# CHLRE_03g199535v5 (Low molecular mass early light-induced protein), Chlamydomonas reinhardtii

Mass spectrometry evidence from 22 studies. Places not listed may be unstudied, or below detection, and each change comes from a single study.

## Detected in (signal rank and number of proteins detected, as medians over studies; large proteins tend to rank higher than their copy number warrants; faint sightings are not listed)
cultured cells; no. 380 of 2600 (19 studies, middle half 210 to 570)

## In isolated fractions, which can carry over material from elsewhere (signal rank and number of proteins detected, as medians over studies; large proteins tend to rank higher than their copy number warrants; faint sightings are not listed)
thylakoids, BN-PAGE gel region; no. 18 of 820 (1 study)
cultured cells, thylakoid membranes; no. 77 of 1300 (1 study)
cultured cells, thylakoids; no. 170 of 2200 (1 study)

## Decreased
Chlamydomonas reinhardtii cells grown photoautotrophically in TP medium (strains CC-124, CC-125 and CC-4375 IFT46::YFP) | high light for 24 h vs normal light | 1.8-fold (n=12)
Chlamydomonas reinhardtii CC-4349 cells grown photoautotrophically | very low CO2 (24 h) vs high CO2, in wild type | 3.6-fold (n=6)
Chlamydomonas reinhardtii CC-4349 cells grown photoautotrophically | very low CO2 (24 h) vs high CO2, in CP12 deletion mutant | 2-fold (n=6)